# Caenorhabditis elegans pig-1 Maternal embryonic leucine zipper kinase

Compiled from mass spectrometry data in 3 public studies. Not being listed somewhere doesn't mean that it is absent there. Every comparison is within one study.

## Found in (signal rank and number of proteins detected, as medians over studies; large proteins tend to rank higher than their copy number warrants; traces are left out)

• embryo — #1200 of 1900 (1 study)
• young adult — #2500 of 5400 (1 study)

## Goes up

• 1-day-old adult Caenorhabditis elegans sek-1 mutant worms; cisplatin (300 ug/ml, 6 h) vs untreated, in sek-1 mutants: 1.4x (n=4)

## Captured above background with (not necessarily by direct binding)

• TurboID proximity-labelling pull-downs from adult Caenorhabditis elegans; TurboID::PRG-1 pull-down vs TurboID::PIE-1 3'UTR control: 4x (n=3)